# CELE_M01F1.8, VWFD domain-containing protein in Caenorhabditis elegans [Q7YXB7]

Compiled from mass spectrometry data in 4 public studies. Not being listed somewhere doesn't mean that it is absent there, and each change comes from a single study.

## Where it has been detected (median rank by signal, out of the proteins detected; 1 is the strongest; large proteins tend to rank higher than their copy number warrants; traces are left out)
whole body — no. 2700 of 5200 (2 studies, 2000 to 3500)

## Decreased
insoluble protein aggregates from Caenorhabditis elegans | day 6 vs day 0, wild type | quantified only in wt D0 (n=3)

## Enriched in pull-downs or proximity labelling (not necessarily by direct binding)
oligo(dT) pull-downs from young adult wild-type Caenorhabditis elegans worms | UV-crosslinked vs non-crosslinked oligo(dT) capture, wild type | quantified only in WT crosslinked (n=2)